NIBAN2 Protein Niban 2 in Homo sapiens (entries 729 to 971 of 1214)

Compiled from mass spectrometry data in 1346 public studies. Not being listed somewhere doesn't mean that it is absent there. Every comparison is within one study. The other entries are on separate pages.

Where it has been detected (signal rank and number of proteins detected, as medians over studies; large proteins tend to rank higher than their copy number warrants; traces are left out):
- BE(2)-C cells — rank 4100 of 7400 (1 study)
- white matter — rank 3400 of 5200 (2 studies, 2400 to 4500)
- neural progenitor cells — rank 4100 of 7300 (3 studies, 3100 to 4600)
- OVSAHO cells — rank 3400 of 5000 (1 study)
- SK-N-BE(2) cells (Homo sapiens with Human alphaherpesvirus 3) — rank 3700 of 5600 (1 study)
- OCI-AML2 cells — rank 3900 of 6100 (1 study)
- brain organoids (Homo sapiens with Oropouche virus) — rank 3600 of 5200 (1 study)
- iPSC-derived midbrain progenitor cells — rank 4100 of 6700 (1 study)
- AML blasts — rank 3900 of 5800 (2 studies, 3500 to 4300)
- OV231 cells — rank 4300 of 7200 (1 study)
- anterior lens capsule — rank 3800 of 5500 (1 study)
- blastocyst — rank 4000 of 5800 (1 study)
- leukemic stem/progenitor cells — rank 4900 of 7800 (1 study)
- TEX cells — rank 4600 of 6800 (1 study)

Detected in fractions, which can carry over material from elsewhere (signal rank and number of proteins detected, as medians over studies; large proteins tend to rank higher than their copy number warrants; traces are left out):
- DOK cells, migrasomes — rank 26 of 2300 (1 study)
- MCF7 cells, membrane and organelle fraction — rank 32 of 1800 (1 study)
- iPSC-derived cardiac fibroblast matrix, decellularized extracellular matrix — rank 92 of 5700 (1 study)
- trophectoderm stem cells, extracellular vesicles — rank 68 of 2300 (1 study)
- virions (Human betaherpesvirus 5 with Homo sapiens) — rank 99 of 2800 (1 study)
- MDA-MB-231 cells, mitochondria — rank 100 of 2100 (1 study)
- COLO 205 cells, extracellular vesicles — rank 110 of 2100 (1 study)
- MCF10A cells, extracellular vesicles — rank 94 of 1300 (2 studies, 61 to 130)
- HT-1197 cells, amyloid fraction — rank 99 of 1500 (1 study)
- MHCC97L cells, extracellular vesicles — rank 110 of 1500 (1 study)
- SW480 cells, extracellular vesicles — rank 130 of 1600 (2 studies, 50 to 200)
- fibroblasts, cytosol — rank 250 of 6100 (1 study)
- fibroblasts, cytosol (Homo sapiens with Murine respirovirus) — rank 250 of 5900 (1 study)
- NCI-H358 cells in decellularized lung scaffold, extracellular matrix extract (Homo sapiens with Rattus norvegicus) — rank 180 of 3000 (1 study)
- HT-29 cells, extracellular vesicles — rank 170 of 2300 (1 study)
- foreskin fibroblasts, cytoplasm — rank 280 of 5900 (1 study)
- MOLM-14 cells, extracellular vesicles — rank 210 of 2800 (1 study)
- MDA-MB-231 cells, extracellular vesicles — rank 140 of 1200 (6 studies, 75 to 350)
- PANC-1 cells, extracellular vesicles — rank 210 of 2500 (1 study)
- HBEC34-KT cells, culture medium — rank 290 of 5000 (1 study)
- RT4 cells, amyloid fraction — rank 150 of 1300 (1 study)
- MDA-MB-231 cells, sheddome supernatant — rank 200 of 2100 (1 study)
- engineered vascular tissue, soluble extract — rank 390 of 8100 (1 study)
- MDA-MB-231 cells, nucleus — rank 320 of 4600 (1 study)
- MHCCLM3 cells, extracellular vesicles — rank 180 of 1500 (1 study)
- iPSC-derived astrocytes, extracellular vesicles — rank 290 of 3600 (1 study)
- bronchial epithelial cells, mucus — rank 300 of 4000 (1 study)
- BxPC-3 cells, extracellular vesicles (Homo sapiens with Rattus norvegicus) — rank 150 of 960 (1 study)
- placenta, extracellular matrix — rank 160 of 1100 (1 study)
- H1299 cells, extracellular vesicles — rank 120 of 640 (1 study)
- cardiac progenitor cells, extracellular vesicles — rank 160 of 1100 (1 study)
- IMR-90 cells, insoluble fraction — rank 430 of 7300 (1 study)
- IMR-90 cells, soluble fraction — rank 430 of 7100 (1 study)
- nasal epithelial cells, mucus — rank 320 of 4000 (1 study)
- MCF7 cells, extracellular vesicles — rank 230 of 2000 (3 studies, 89 to 310)
- HFFF-TERT fibroblasts, cell surface — rank 220 of 1900 (2 studies, 220 to 230)
- seminal plasma, extracellular vesicles — rank 250 of 2200 (1 study)
- amniotic fluid, extracellular vesicles — rank 320 of 3400 (3 studies, 230 to 350)
- dental pulp stem cells, culture medium — rank 260 of 2300 (1 study)
- iPSC-derived astrocytes, extracellular vesicles (Homo sapiens with JC polyomavirus) — rank 340 of 3600 (1 study)
- glioma cells, extracellular vesicles — rank 180 of 980 (1 study)
- JEG-3 cells, extracellular vesicles (Homo sapiens with Zika virus) — rank 230 of 1600 (1 study)
- Caco-2 cells, extracellular vesicles — rank 240 of 1700 (1 study)
- brain microvascular endothelial cells, extracellular vesicles — rank 230 of 1500 (1 study)
- trophectoderm stem cells, nanovesicles — rank 280 of 2100 (1 study)
- colorectal cancer cell lines, culture medium — rank 400 of 4100 (1 study)
- cancer-associated fibroblasts, culture medium — rank 420 of 4100 (1 study)
- pancreatic cancer cell lines, culture medium — rank 420 of 4100 (1 study)
- vascular smooth muscle cells, extracellular vesicles — rank 410 of 3900 (1 study)
- glioblastoma cells, mitochondria-associated membranes — rank 600 of 7500 (1 study)
- ARPE-19 cells, extracellular vesicles — rank 290 of 1700 (1 study)
- MDA-MB-231 cells, cytosol — rank 460 of 4200 (1 study)
- MDA-MB-231 cells, culture medium — rank 370 of 2700 (3 studies, 310 to 390)
- HCT116 cells, extracellular vesicles — rank 300 of 1800 (1 study)
- fibroblasts, organelles (Homo sapiens with Murine respirovirus) — rank 580 of 6700 (1 study)
- engineered vascular tissue, ECM-enriched extract (guanidine) — rank 640 of 7800 (1 study)
- JEG-3 cells, extracellular vesicles — rank 300 of 1600 (1 study)
- fibroblasts, organelles — rank 600 of 6700 (1 study)
- A549 cells, early endosomes (Homo sapiens with Influenza A virus) — rank 640 of 7400 (1 study)
- H2228 cells, culture medium — rank 280 of 1300 (1 study)
- KM12L4a cells, culture medium — rank 410 of 2700 (1 study)
- SiHa cells, cytoplasm — rank 360 of 2200 (1 study)
- brain microvascular endothelial cells, culture medium — rank 320 of 1700 (1 study)
- monocyte-derived macrophages, culture medium — rank 240 of 930 (1 study)
- MEG-01 cells, secretome — rank 380 of 2300 (1 study)
- stem cells from human exfoliated deciduous teeth, culture medium — rank 370 of 2100 (1 study)
- MRC-5 cells, extracellular vesicles — rank 230 of 830 (1 study)
- glioblastoma cells, culture medium — rank 400 of 2300 (2 studies, 260 to 540)
- COLO 205 cells, culture medium — rank 390 of 2200 (1 study)
- myotubes, culture medium — rank 420 of 2500 (1 study)
- LS1034 cells, culture medium — rank 630 of 5700 (1 study)
- OVCAR-8 cells, cell surface — rank 310 of 1300 (1 study)
- IMR-90 cells, lysosomes — rank 310 of 1300 (1 study)
- RKO cells, culture medium — rank 400 of 2200 (1 study)
- breast fibroblasts, extracellular vesicles — rank 370 of 1900 (1 study)
- HEK293T cells, extracellular vesicles — rank 550 of 4200 (1 study)
- HT-29 cells, culture medium — rank 400 of 2200 (1 study)
- LNCaP cells, extracellular vesicles — rank 540 of 3800 (1 study)
- HPDE cells, culture medium — rank 400 of 2000 (1 study)
- pancreatic stellate cells, culture medium — rank 420 of 2100 (1 study)
- HaCaT cells, culture medium — rank 310 of 1100 (1 study)
- cancer-associated myofibroblasts, culture medium — rank 290 of 1000 (1 study)
- skin, cellular extract — rank 360 of 1500 (1 study)
- LoVo cells, extracellular vesicles — rank 420 of 2000 (1 study)
- HCT116 cells, membranes — rank 580 of 3800 (1 study)
- HS-5 cells, culture medium — rank 420 of 1900 (1 study)
- BJ fibroblasts, protein aggregates — rank 370 of 1500 (1 study)
- lung cancer cell lines, culture medium — rank 630 of 4100 (1 study)
- MCF-12F cells, mitochondria — rank 450 of 2100 (1 study)
- THP-1 macrophages, culture medium — rank 350 of 1200 (1 study)
- mesenchymal stromal cells, extracellular vesicles — rank 460 of 2200 (1 study)
- 16HBE14o- cells, extracellular vesicles — rank 340 of 1200 (1 study)
- brain microvascular endothelial cells, extracellular vesicles (Homo sapiens with Escherichia coli) — rank 350 of 1200 (1 study)
- HUVEC, culture medium — rank 590 of 3100 (1 study)
- ascites, extracellular vesicles — rank 590 of 2900 (1 study)
- MDA-MB-468 cells, culture medium — rank 540 of 2400 (1 study)
- bone marrow mesenchymal stromal cells, culture medium — rank 480 of 1900 (1 study)
- SUIT-2 cells, culture medium — rank 480 of 1900 (1 study)
- BEAS-2B cells, cytoplasm — rank 690 of 3800 (1 study)
- BEAS-2B cells, nucleus — rank 670 of 3600 (1 study)
- T47D cells, mitochondria — rank 510 of 2100 (1 study)
- ARPE-19 cells, early endosomes — rank 580 of 2600 (1 study)
- HNSCC cell lines, culture medium — rank 630 of 3000 (1 study)
- urine, extracellular vesicles — rank 450 of 1500 (1 study)
- HCT116 cells, cytoplasm — rank 600 of 2700 (1 study)
- primary NK cells, extracellular vesicles — rank 490 of 1700 (1 study)
- ASC52telo cells, extracellular vesicles — rank 720 of 3700 (1 study)
- LoVo cells, culture medium — rank 550 of 2100 (1 study)
- appendix, lysosome-enriched fraction — rank 560 of 2100 (1 study)
- LAPC-4 cells, extracellular vesicles — rank 910 of 5600 (1 study)
- AC16 cells, extracellular vesicles — rank 550 of 2000 (1 study)
- PANC-1 cells, culture medium — rank 580 of 2200 (2 studies, 460 to 700)
- pancreatic ductal adenocarcinoma cells, secretome — rank 690 of 3100 (1 study)
- MRC-5 cells, membranes — rank 660 of 2800 (1 study)
- fibroblasts, mitochondria-enriched membranes — rank 690 of 3100 (1 study)
- pancreatic cancer cell lines, cell surface — rank 750 of 3600 (1 study)
- BxPC-3 cells, culture medium — rank 640 of 2600 (1 study)
- SK-BR-3 cells, membranes — rank 650 of 2500 (1 study)
- BxPC-3 cells, extracellular vesicles — rank 790 of 3600 (2 studies, 140 to 1400)
- HCT116 cells, culture medium — rank 650 of 2400 (1 study)
- PC-3 cells, membranes — rank 920 of 4600 (1 study)
- myoblasts, membranes — rank 750 of 3000 (1 study)
- iPSC-derived astrocytes, culture medium — rank 790 of 3100 (1 study)
- SW480 cells, culture medium — rank 860 of 3700 (2 studies, 550 to 1200)
- fibroblasts, nucleus — rank 1200 of 6600 (1 study)
- fibroblasts, nucleus (Homo sapiens with Murine respirovirus) — rank 1200 of 6600 (1 study)
- K562 cells, NP-40-soluble fraction — rank 1100 of 5400 (1 study)
- SHEP21N cells, membranes — rank 900 of 3200 (1 study)
- MDA-MB-231 cells, membranes — rank 1100 of 4300 (1 study)
- H1299 cells, nuclear inclusions — rank 950 of 3300 (1 study)
- PC-3 cells, extracellular vesicles — rank 1000 of 3600 (1 study)
- RPE1 cells, chromatin — rank 1200 of 4600 (1 study)
- A549 cells, late endosomes (Homo sapiens with Influenza A virus) — rank 1600 of 7200 (1 study)
- spinal cord, synaptoneurosomes — rank 1500 of 5500 (1 study)

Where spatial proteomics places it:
- cytoplasm — MRC-5 cells, fibroblasts, liver
- cytosol — U2OS cells, HFFF2 cells, HEK293 cells, SGBS adipocytes, SGBS preadipocytes, THP-1 cells, A549 cells

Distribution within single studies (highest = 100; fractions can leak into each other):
- thyroid cancer cells 100, pleura cancer cell lines 61, kidney cancer cell lines 50, stomach cancer cell lines 38, down to haematopoietic and lymphoid cancer cell lines 11
- BT-549 cells 100, HCC70 cells 86, HCC1954 cells 79, HCC1937 cells 78, down to LCC2 cells 51
- SCC61 cells 100, SQ20B cells 93, JSQ-3 cells 25
- liver sinusoidal endothelial cells 100, hepatic stellate cells 86, Kupffer cells 17
- foreskin fibroblasts 100, induced pluripotent stem cells 13, embryoid bodies 12
- HT-29 cells 100, RKO cells 81, induced pluripotent stem cells 27
- foreskin fibroblasts 100, embryoid bodies 25, embryonic stem cells 25
- foreskin fibroblasts 100, embryoid bodies 34, embryonic stem cells 22
- A-498 cells 100, ECRF24 cells 76, Caki-2 cells 61, Caki-1 cells 45, down to ACHN cells 39
- SET-2 cells 100, UT-7 cells 81, SKM-1 cells 17, MOLM-13 cells 14, down to Kasumi-1 cells 1
- RPMI-7951 cells 100, A375 cells 74, G-361 cells 63, SK-MEL-3 cells 29, down to SK-MEL-1 cells 23
- TALL-104 cells 100, SEM cells 64, MHH-CALL-4 cells 63, COG-LL-332h cells 61, down to NALM-6 cells 11
- MDA-MB-453 cells extracellular vesicles 100, MCF7 cells extracellular vesicles 40, MDA-MB-231 cells extracellular vesicles 37, ZR-75 cells extracellular vesicles 11
- SU.86.86 cells 100, KYSE-270 cells 95, COR-L24 cells 43, TT cells 36
- foreskin fibroblasts 100, 2102Ep cells 13, embryonic stem cells 1
- NUGC cells 100, HFE cells 60, MKN cells 42
- HUVEC 100, iPSC-derived endothelial cells 72, induced pluripotent stem cells 9
- fractions of trophectoderm stem cells: extracellular vesicles 100, whole 24, nanovesicles 18
- CAL-33 cells 100, SK-N-AS cells 81, HEK293T cells 18, Jurkat cells 5
- stromal vascular fraction 100, white adipose tissue 93, adipocytes 19
- RPE1 cells 100, HCT116 cells 47, U2OS cells 33, HEK293T cells 14
- SNU-387 cells 100, HLF cells 45, HLE cells 39, PH5CH hepatocytes 34, down to Hep3B cells 13
- BLM cells 100, NCI-H1975 cells 82, SK-MEL-147 cells 73, MCF7 cells 71, down to Jurkat cells 6
- SW1990 cells 100, AsPC-1 cells 84, Panc 10.05 cells 76, HPAC cells 74, down to PANC-1 cells 28
- GAMG cells 100, A549 cells 38, MCF7 cells 34, HepG2 cells 25, down to HEK293 cells 9
- SNU-387 cells 100, HLF cells 46, PH5CH-LTm cells 40, HLE cells 40, down to Hep3B cells 13
- NCI-H1975 cells culture medium 100, NCI-H1437 cells culture medium 65, NCI-H23 cells culture medium 24
- SK-OV-3 cells 100, ES-2 cells 58, IGROV1 cells 54, NIH:OVCAR-3 cells 52, down to A2780 cells 9
- MDA-MB-231 cells mitochondria 100, MCF-12F cells mitochondria 18, T47D cells mitochondria 11
- MOLM-16 cells 100, K562 cells 31, NOMO-1 cells 18
- fractions of MDA-MB-231 cells: large extracellular vesicles 100, small extracellular vesicles 44, motile vesicles 42, blebbisomes 42

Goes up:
- bleomycin (60 ug/mL, 72 h) vs DMSO control — human A549 lung adenocarcinoma cells — 1.6-fold (n=5)
- dexamethasone (1 µM, 48 h) vs untreated — human A549 lung adenocarcinoma cells — 2.2-fold (n=4)
- doxycycline-induced EWSR1-FLI1 knockdown vs untreated — human A673 Ewing sarcoma cells with doxycycline-inducible EWSR1-FLI1 shRNA — 2.2-fold (n=3)
- TGS1 knockdown vs control shRNA — human acute myeloid leukaemia cells — 1.5-fold (n=3)
- 24 h after induction vs uninduced, both DMSO vehicle — chromatin fraction of human BLaER1 cells — 3.1-fold (n=3)
- bone marrow (immature) reticulocytes vs circulating reticulocytes — human bone marrow reticulocytes vs human circulating reticulocytes isolated from peripheral blood — 2.1-fold (n=4)
- triple-negative breast tumor vs matched adjacent non-tumor tissue — surgically resected breast tissue from patients with triple-negative breast cancer — 1.5-fold (n=9)
- DZNep vs vehicle, mock-infected — primary normal human bronchial epithelial cells (NHBE) grown in culture — 1.5-fold (n=6)
- BT-549 triple-negative breast cancer cells vs non-tumorigenic MCF-10A cells — human BT-549 breast cancer cells vs human MCF-10A breast epithelial cells — 1.6-fold (n=9)
- SARS-CoV-2 infection (24 h) vs mock — human Calu-3 cells — 1.8-fold (n=3)
- differentiated cells vs stem cells — differentiated epithelial cells of human colon organoids grown in vitro vs stem cells of human colon organoids grown in vitro — 1.9-fold (n=3)
- embryoid body differentiation vs undifferentiated stem cells — embryoid bodies differentiated from human HS980 embryonic stem cells vs human HS980 embryonic stem cells — 1.6-fold (n=3)
- hydrocortisone (2.75 µM, 48 h) vs vehicle — human H1944 lung adenocarcinoma cells grown after hormone deprivation — 1.8-fold (n=3)
- TSPAN2 overexpression vs CD63 overexpression — extracellular vesicles from human HEK-293T cells — 3-fold (n=3)
- 14 days on 2D polystyrene vs day 0 — CD34-positive hematopoietic stem cells from mobilized peripheral blood of healthy donors, expanded in vitro — 2.1-fold (n=4)
- 14 days on 3D PDMS scaffolds vs day 0 — CD34-positive hematopoietic stem cells from mobilized peripheral blood of healthy donors, expanded in vitro — 2.6-fold (n=4)
- HNF4A DNA-binding domain deletion vs wild type, at day 9 — hepatic progenitor cells (day 9 of differentiation) derived from human embryonic stem cells — 1.8-fold (n=4)
- HNF4A DNA-binding domain deletion vs wild type, at day 16 — immature hepatocytes (day 16 of differentiation) derived from human embryonic stem cells — 1.9-fold (n=4)
- venetoclax-azacitidine resistant subline vs parental — human HL-60 acute myeloid leukemia cells — quantified only in resistant (n=4)
- day 60 vs day 5 of maturation, cTnC D65A mutant — human iPSC-derived cardiomyocytes — 2.5-fold (n=3)
- iPSC-derived endothelial cells (day 21) vs undifferentiated iPSCs — human iPSC-derived endothelial cells vs human induced pluripotent stem cells — 7.9-fold (n=3)
- day 17 of differentiation vs day 0 — human induced pluripotent stem cells differentiated into keratinocytes in culture — 5.1-fold (n=5)
- PMA vs untreated, in SNORD127-inactivated cells — human K562 cells with SNORD127 gene inactivated — 1.9-fold (n=3)
- PMA vs untreated, in SNORD98-inactivated cells — human K562 cells with SNORD98 gene inactivated — 1.6-fold (n=4)
- MYLIP knockdown vs non-targeting control — lysosomes isolated by Lyso-IP from human K562 CRISPRi cells (total lysosomal extract) — 1.6-fold (n=3)
- day 34 vs day 22 of differentiation — kidney organoids differentiated from human induced pluripotent stem cells — 1.6-fold (n=3)
- severe alcohol-related hepatitis vs healthy liver — RIPA-soluble protein fraction of human liver tissue — 1.6-fold (n=11)
- CL1-5 cell line vs CL1-0 cell line — membrane proteins from human lung adenocarcinoma cell lines — 13-fold (n=3)
- M1 macrophages vs monocytes — monocyte-derived myeloid cells from healthy human blood donors vs monocytes from healthy human blood donors — 1.9-fold (n=3)
- M2 macrophages vs monocytes — monocyte-derived myeloid cells from healthy human blood donors vs monocytes from healthy human blood donors — 2.6-fold (n=3)
- TGF-β1 (10 days) vs untreated — human MCF10A cells — 1.3-fold (n=2)
- long-term estrogen-deprived (LTED) vs parental, both serum-starved and unstimulated — human MCF7 breast cancer cells — 1.6-fold (n=3)
- tamoxifen-resistant (TAMR) vs parental, both serum-starved and unstimulated — human MCF7 breast cancer cells — 2.2-fold (n=3)
- tamoxifen-resistant (TAMR) cells with 4-hydroxytamoxifen vs parental cells in normal medium — human MCF7 breast cancer cells — 2.4-fold (n=3)
- palbociclib (7 days) vs DMSO — serum-free culture medium of human MDA-MB-231 breast cancer cells — 1.3-fold (n=3)
- MDA-MB-231 triple-negative breast cancer cells vs non-tumorigenic MCF-10A cells — human MDA-MB-231 breast cancer cells vs human MCF-10A breast epithelial cells — 2-fold (n=9)
- TGFb1 (20 ng/ml, 5 h) vs untreated, both with control siRNA — conditioned medium of immortalized Duchenne muscular dystrophy human myotubes — 2.4-fold (n=3)
- DOT1L inhibitor plus EZH2 inhibitor vs DMSO — human OCI-Ly18 diffuse large B cell lymphoma cells — quantified only in Combination (n=4)
- 12 h after enzymatic dissociation vs undissociated monolayer — human induced pluripotent stem cell-derived retinal pigment epithelium monolayers — 1.6-fold (n=3)
- 48 h after enzymatic dissociation vs undissociated monolayer — human induced pluripotent stem cell-derived retinal pigment epithelium monolayers — 2-fold (n=3)
- 10 µM TBBPA vs DMSO (8 days) — in vitro differentiated human SGBS adipocytes — 1.7-fold (n=4)
- FT671 vs DMSO, undifferentiated — human SH-SY5Y neuroblastoma cells — 1.6-fold (n=3)
- psoriatic lesional skin vs healthy skin — skin biopsies of human volunteers and psoriasis patients — 1.7-fold (n=5)
- ELX/TEZ/IVA treatment vs baseline before treatment — sputum of people with cystic fibrosis — 2.7-fold (n=23)
- hypoxia vs normoxia, both at pH 7.4 — human SW1222 colorectal cancer cells — 1.9-fold (n=3)
- hypoxia vs normoxia, both at pH 6.4 — human SW1222 colorectal cancer cells — 2.4-fold (n=3)
- acidic pH 6.4 vs pH 7.4, both in hypoxia — human SW1222 colorectal cancer cells — 1.8-fold (n=3)
- semantic dementia vs non-demented controls — laser-microdissected grey matter of temporal cortex from human post-mortem brain — 1.5-fold (n=22)
- M1 polarisation (IFN-γ and LPS) vs unpolarised M0 — serum-free conditioned medium from PMA-differentiated human THP-1 macrophages — 2.3-fold (n=3)
- PMA-differentiated M0 macrophages vs undifferentiated THP-1 monocytes — PMA-differentiated human THP-1 macrophages vs human THP-1 cells — 15-fold (n=3)
- prostratin vs untreated — human U1 promonocytic cells latently infected with HIV-1 — 1.8-fold (n=3)
- recipients 4 weeks after transplantation vs donors before transplantation — urine of people in living kidney transplantation — 2.6-fold (n=23)

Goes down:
- 22Rv1 prostate cancer cells vs benign RWPE-1 cells, both in MEM — human 22Rv1 prostate cancer cells vs human RWPE-1 benign prostate epithelial cells — 6-fold (n=3)
- vemurafenib (24 h) vs untreated — human A375 melanoma cells — 1.8-fold (n=3)
- adipogenic differentiation (14 days) vs undifferentiated — human bone marrow-derived mesenchymal stromal cells expanded in culture — 3.1-fold (n=5)
- oral squamous cell carcinoma vs normal-looking adjacent mucosa — buccal mucosa tissue of human patients — 2.1-fold (n=4)
- cortical organoids (IDMA medium) vs undifferentiated iPSCs — 10-week cortical organoids differentiated from human induced pluripotent stem cells vs human induced pluripotent stem cells (UCLiOO017-A-1 line) — 2.7-fold (n=3)
- cortical organoids (BrainPhys medium) vs undifferentiated iPSCs — 10-week cortical organoids differentiated from human induced pluripotent stem cells vs human induced pluripotent stem cells (UCLiOO017-A-1 line) — 5.3-fold (n=3)
- 30 days of differentiation vs undifferentiated stem cells — human neocortex-derived neuroepithelial stem cell cultures — 2.5-fold (n=3)
- 60 days of differentiation vs undifferentiated stem cells — human neocortex-derived neuroepithelial stem cell cultures — 1.6-fold (n=3)
- 120 days of differentiation vs undifferentiated stem cells — human neocortex-derived neuroepithelial stem cell cultures — 2.1-fold (n=2)
- rosiglitazone vs solvent control — adipocytes differentiated in culture from stromal vascular fraction cells of human subcutaneous adipose tissue — 2.2-fold (n=7)